# Homo sapiens DMAC2L (ATP synthase subunit s, mitochondrial) (entries 1 to 194 of 389)

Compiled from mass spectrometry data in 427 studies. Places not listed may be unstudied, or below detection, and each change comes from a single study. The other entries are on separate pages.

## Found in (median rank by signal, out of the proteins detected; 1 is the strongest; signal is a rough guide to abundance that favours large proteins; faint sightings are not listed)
- occipital artery: no. 610 of 4200 (1 study)
- pancreatic stroma: no. 800 of 5300 (1 study)
- exocrine pancreas parenchyma: no. 1000 of 5900 (1 study)
- soleus muscle: no. 960 of 4700 (2 studies, 920 to 990)
- high-grade glioma: no. 1000 of 4600 (1 study)
- IMR-90 cells: no. 1400 of 7500 (1 study)
- mammary xenograft tumor (Homo sapiens with Mus musculus): no. 1400 of 8100 (1 study)
- skeletal muscle fibers: no. 810 of 2400 (3 studies, 550 to 1200)
- temporal artery: no. 1100 of 4200 (1 study)
- 2-cell embryo: no. 1400 of 6100 (1 study)
- heart: no. 1200 of 4200 (3 studies, 1000 to 1500)
- iPSC-derived dopaminergic neurons: no. 1700 of 8800 (1 study)
- heart left ventricle: no. 1200 of 4300 (4 studies, 1200 to 1800)
- germinal vesicle oocytes: no. 1500 of 6000 (1 study)
- skin tumor: no. 1600 of 6500 (1 study)
- interventricular septum: no. 1500 of 5400 (1 study)
- astrocytes (Homo sapiens with Human immunodeficiency virus 1 with Severe acute respiratory syndrome coronavirus 2): no. 1600 of 5600 (1 study)
- skin organoid epidermis: no. 1900 of 7100 (1 study)
- left ventricle: no. 1600 of 5000 (5 studies, 1000 to 1900)
- left ventricle myocardium: no. 1200 of 2700 (2 studies, 1100 to 1300)
- left atrium: no. 1700 of 5300 (1 study)
- astrocytes (Homo sapiens with Severe acute respiratory syndrome coronavirus 2): no. 1800 of 5600 (1 study)
- leukemic stem/progenitor cells: no. 2100 of 7800 (1 study)
- right ventricle myocardium: no. 1200 of 2600 (1 study)
- sperm: no. 1400 of 3300 (8 studies, middle half 940 to 1400)
- skeletal muscle: no. 1300 of 2800 (10 studies, middle half 1200 to 1600)
- mobilized peripheral blood CD34+ cells: no. 2300 of 8300 (1 study)
- SW1463 cells: no. 2400 of 8600 (1 study)
- induced neurons: no. 2300 of 7600 (3 studies, 2100 to 2600)
- chronic lymphocytic leukemia cells: no. 1600 of 3800 (3 studies, 1200 to 1800)
- substantia nigra: no. 1900 of 5000 (2 studies, 1800 to 2000)
- LNCaP cells: no. 2200 of 6400 (4 studies, 1600 to 5400)
- MAST109 cells: no. 2600 of 8700 (1 study)
- iPSC-derived astrocytes: no. 2300 of 6800 (3 studies, 1700 to 4100)
- melanoma: no. 2500 of 7300 (1 study)
- brain: no. 2000 of 4900 (4 studies, 910 to 3100)
- right atrial appendage: no. 1800 of 3900 (1 study)
- sensorimotor cortex: no. 1600 of 3200 (1 study)
- KCNR cells: no. 2700 of 8700 (1 study)
- proximal tubular epithelial cells: no. 2300 of 6400 (1 study)
- BeWo b30 cells: no. 1700 of 3400 (1 study)
- MV4-11 cells: no. 2600 of 7400 (3 studies, 1900 to 4800)
- middle temporal gyrus: no. 1700 of 3200 (1 study)
- nasal mucosa: no. 1900 of 4000 (1 study)
- DU145 cells: no. 2400 of 6200 (2 studies, 1800 to 3000)
- platelets: no. 1900 of 3800 (2 studies, 1800 to 1900)
- left atrial appendage: no. 1400 of 2200 (1 study)
- right atrium: no. 2200 of 5200 (2 studies, 1700 to 2700)
- rectal cancer: no. 1900 of 4000 (1 study)
- prefrontal cortex: no. 2900 of 8500 (1 study)
- synovial membrane: no. 2600 of 7000 (1 study)
- frontal cortex: no. 2300 of 5500 (2 studies, 2100 to 2600)
- primary hepatocytes: no. 2300 of 5400 (2 studies, 2200 to 2400)
- white matter: no. 2600 of 6900 (1 study)
- temporal cortex: no. 2300 of 4800 (2 studies, 2100 to 2500)
- telencephalic organoids: no. 2500 of 5900 (1 study)
- jejunal enterocytes: no. 2600 of 6200 (1 study)
- thyroid gland: no. 2100 of 4100 (2 studies, 1700 to 2400)
- retinal pigment epithelium: no. 2800 of 7100 (1 study)
- hepatocytes: no. 2200 of 4500 (5 studies, 1900 to 2600)
- BT-20 cells: no. 2600 of 6000 (2 studies, 2100 to 3100)
- sputum: no. 1700 of 2600 (1 study)
- pancreatic islets: no. 2800 of 6900 (1 study)
- Mast97 cells: no. 3100 of 8700 (1 study)
- liver: no. 2400 of 5100 (11 studies, middle half 2000 to 2700)
- kidney: no. 2300 of 4500 (3 studies, 1500 to 2300)
- astrocytes: no. 2600 of 5600 (1 study)
- lung tumor: no. 2800 of 6800 (2 studies, 1500 to 4200)
- iPSC-derived neurons: no. 3000 of 7600 (2 studies, 1600 to 4400)
- VCaP cells: no. 2700 of 6300 (2 studies, 2300 to 3200)
- blood platelets: no. 2100 of 3700 (2 studies, 1600 to 2600)
- prostate tumor orthograft (Homo sapiens with Mus musculus): no. 1900 of 3000 (1 study)
- subcutaneous adipose tissue: no. 2400 of 4800 (2 studies, 2300 to 2500)
- pancreas: no. 2800 of 6300 (2 studies, 1800 to 3700)
- naive T cells: no. 2600 of 5400 (1 study)
- myocardium: no. 1900 of 2800 (1 study)
- NCI-H2030 cells: no. 2800 of 6200 (1 study)
- kidney cortex: no. 2800 of 6200 (1 study)
- peripheral blood mononuclear cells: no. 2800 of 6100 (4 studies, 1900 to 3700)
- HepG2 cells: no. 3000 of 7200 (14 studies, middle half 2500 to 3400)
- kidney tubulointerstitium: no. 3000 of 6800 (1 study)
- occipital cortex: no. 2200 of 3800 (1 study)
- A375 cells: no. 3100 of 7100 (2 studies, 1100 to 5000)
- OCI-Ly1 cells: no. 3200 of 7900 (1 study)
- ABC-1 cells: no. 2100 of 3300 (1 study)
- iPSC-derived retinal pigment epithelium: no. 3200 of 7600 (1 study)
- bone marrow plasma cells: no. 2600 of 4900 (2 studies, 1400 to 3800)
- endometrium: no. 2300 of 4000 (1 study)
- lymphoma cell lines: no. 3500 of 9100 (1 study)
- lung adenocarcinoma cells: no. 3100 of 7100 (2 studies, 3100 to 3200)
- hepatocyte spheroids: no. 2200 of 3400 (2 studies, 2000 to 2300)
- AGS cells: no. 2700 of 5300 (3 studies, 2200 to 4400)
- breast: no. 3200 of 7300 (1 study)
- medulloblastoma: no. 3400 of 8200 (1 study)
- BE(2)-C cells: no. 3300 of 7400 (1 study)
- breast tumor: no. 2900 of 5700 (2 studies, 2200 to 3600)
- intestinal organoid monolayers (Homo sapiens with microbial community): no. 3000 of 6300 (1 study)
- memory T cells: no. 2800 of 5500 (1 study)
- medulloblastoma tumor: no. 3500 of 8300 (1 study)
- peripheral blood leukocytes: no. 2400 of 4100 (1 study)
- U2OS cells: no. 3300 of 7200 (8 studies, middle half 2800 to 4800)
- LNCaP AI cells: no. 3200 of 6700 (1 study)
- cerebral organoids: no. 3200 of 6800 (3 studies, 2500 to 3800)
- RERF-LC-KJ cells: no. 2200 of 3300 (1 study)
- HCC1937 cells: no. 2500 of 4100 (1 study)
- parietal cortex: no. 2400 of 3700 (1 study)
- HL-60 cells: no. 2900 of 5300 (3 studies, 1600 to 3800)
- cardiac organoids: no. 2900 of 5200 (2 studies, 2600 to 3100)
- fibroblasts: no. 3500 of 7600 (1 study)
- adrenal gland: no. 3300 of 6900 (2 studies, 3000 to 3600)
- AML cells: no. 3100 of 6000 (3 studies, 2200 to 4000)
- H1299 cells: no. 3500 of 7500 (2 studies, 2600 to 4400)
- KM12 cells: no. 2600 of 4300 (1 study)
- transplanted colon organoids: no. 3300 of 6700 (1 study)
- neurons: no. 3100 of 5800 (1 study)
- iPSC-derived cardiomyocytes: no. 3200 of 6400 (4 studies, 2100 to 3600)
- double-positive cells: no. 3100 of 5800 (1 study)
- colon goblet cells: no. 3400 of 6800 (1 study)
- iPSC-derived neural cells: no. 3700 of 8300 (1 study)
- iPSC-derived microglia: no. 3400 of 6700 (2 studies, 3300 to 3400)
- MOLM-13 cells: no. 3300 of 6600 (2 studies, 2200 to 4500)
- cortical organoids: no. 3100 of 5500 (2 studies, 3000 to 3100)
- dentate gyrus: no. 2900 of 4900 (1 study)
- peripheral blood leukemia cells: no. 3100 of 5600 (3 studies, 2000 to 3300)
- TT cells: no. 3800 of 8100 (1 study)
- T47D cells: no. 3100 of 5300 (2 studies, 2500 to 3600)
- COR-L24 cells: no. 3900 of 8500 (1 study)
- MEG-01 cells: no. 3600 of 7300 (2 studies, 2900 to 4300)
- OVCAR-3 cells: no. 3900 of 8700 (2 studies, 3600 to 4200)
- SW480 cells: no. 3700 of 7700 (4 studies, 3100 to 4000)
- KM12C cells: no. 3500 of 6800 (1 study)
- exocrine pancreas: no. 3200 of 5800 (2 studies, 3100 to 3300)
- anterior lens capsule: no. 3100 of 5500 (1 study)
- differentiated neural progenitor cells: no. 3200 of 5900 (1 study)
- WaGa cells (Homo sapiens with Merkel cell polyomavirus): no. 2700 of 4000 (1 study)
- HepAD38 cells: no. 2800 of 4400 (1 study)
- MDA-MB-231 cells: no. 4100 of 9300 (5 studies, 2900 to 5200)
- HT-29 cells: no. 4100 of 9400 (2 studies, 4000 to 4300)
- cerebral cortex: no. 2900 of 4600 (4 studies, 1800 to 3300)
- cholangiocytes: no. 3700 of 7500 (1 study)
- esophagus: no. 3300 of 5900 (2 studies, 3100 to 3500)
- HaCaT cells: no. 3900 of 8400 (3 studies, 1200 to 5300)
- LGG275 astrocytoma cells: no. 3100 of 5300 (1 study)
- CD34+ hematopoietic stem/progenitor cells: no. 3600 of 7000 (1 study)
- T-ALL cells: no. 3700 of 7500 (1 study)
- prostate cancer organoids: no. 3600 of 7100 (1 study)
- PSN1 cells: no. 4100 of 8900 (1 study)
- cultured adipocytes: no. 3400 of 6000 (1 study)
- AML blasts: no. 3300 of 5800 (2 studies, 3300 to 3400)
- CA1 region of hippocampus: no. 3200 of 5300 (1 study)
- jejunal mucosa: no. 3500 of 6400 (1 study)
- U937 cells: no. 3700 of 7300 (1 study)
- acute myeloid leukemia cells: no. 2900 of 4300 (1 study)
- KYSE-270 cells: no. 4000 of 8300 (1 study)
- brainstem: no. 2800 of 4000 (1 study)
- iPSC-derived cardiac cells: no. 3700 of 6800 (1 study)
- patient-derived tumoroids: no. 3600 of 6600 (1 study)
- Calu-3 cells: no. 3900 of 7400 (2 studies, 3500 to 4300)
- CD4+ T cells: no. 3900 of 7700 (2 studies, 3500 to 4400)
- H441 cells: no. 3900 of 7700 (2 studies, 3700 to 4200)
- kidney tubules: no. 3200 of 5000 (1 study)
- DAOY cells: no. 3500 of 5900 (2 studies, 3100 to 3800)
- NB1 cells: no. 4100 of 8300 (2 studies, 3900 to 4300)
- prostate cancer cells: no. 4400 of 9600 (1 study)
- Calu-3 cells (Homo sapiens with Severe acute respiratory syndrome coronavirus 2): no. 3900 of 7400 (3 studies, 3700 to 4400)
- H460 cells: no. 3700 of 6500 (1 study)
- hippocampus: no. 3200 of 4800 (3 studies, 2800 to 3200)
- peripheral blood AML blasts: no. 3400 of 5500 (1 study)
- PEO1 cells: no. 3700 of 6300 (1 study)
- NCI-H1975 cells: no. 4100 of 7900 (1 study)
- ovarian tumor: no. 4200 of 8100 (2 studies, 3300 to 5100)
- gastric cancer cell lines: no. 4000 of 7500 (1 study)
- MCF-7 cells: no. 4100 of 7800 (11 studies, middle half 3500 to 4600)
- perirhinal cortex: no. 3300 of 4900 (1 study)
- Caco-2 cells: no. 4000 of 7400 (1 study)
- THP-1 macrophages: no. 3500 of 5600 (3 studies, 2700 to 4300)
- 22Rv1 cells: no. 3800 of 6300 (2 studies, 3700 to 3800)
- colorectal tumor: no. 4300 of 8000 (2 studies, 4100 to 4400)
- SH-SY5Y cells: no. 4500 of 9000 (6 studies, 2600 to 6200)
- Caco-2 cells (Homo sapiens with Severe acute respiratory syndrome coronavirus 2): no. 4100 of 7400 (1 study)
- colorectal cancer organoids: no. 3800 of 6300 (2 studies)
- skin: no. 3400 of 5100 (2 studies, 3200 to 3600)
- OVCAR-8 cells: no. 3700 of 6000 (1 study)
- LS1034 cells: no. 4300 of 7900 (1 study)
- DLD-1 cells: no. 4700 of 9300 (2 studies, 4200 to 5100)
- KM12SM cells: no. 3900 of 6700 (1 study)
- entorhinal cortex: no. 3400 of 4800 (1 study)
- pericytes: no. 3900 of 6500 (1 study)
- HEK293T cells: no. 4300 of 8000 (8 studies, middle half 3900 to 4500)
- induced pluripotent stem cells: no. 4400 of 8100 (5 studies, 3600 to 6700)
- MIA PaCa-2 cells: no. 4300 of 7700 (2 studies, 4100 to 4500)
- HFFF-TERT fibroblasts: no. 3700 of 5700 (1 study)
- WM239A cells: no. 4200 of 7200 (1 study)
- testis: no. 3700 of 5700 (1 study)